PA0473 – Probable glutathione S-transferase, Pseudomonas aeruginosa

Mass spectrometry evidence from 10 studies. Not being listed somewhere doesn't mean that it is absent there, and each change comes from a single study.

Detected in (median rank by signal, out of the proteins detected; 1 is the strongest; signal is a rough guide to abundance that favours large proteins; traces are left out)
• cultured cells: #1200 of 3100 (8 studies, middle half 1100 to 1400)
• cultured cells (Pseudomonas aeruginosa with Pseudomonas phage WCHPA-P1): #1500 of 3400 (1 study)
• cultured cells (Pseudomonas aeruginosa with Pseudomonas phage phiKZ): #2100 of 3000 (2 studies, 1800 to 2300)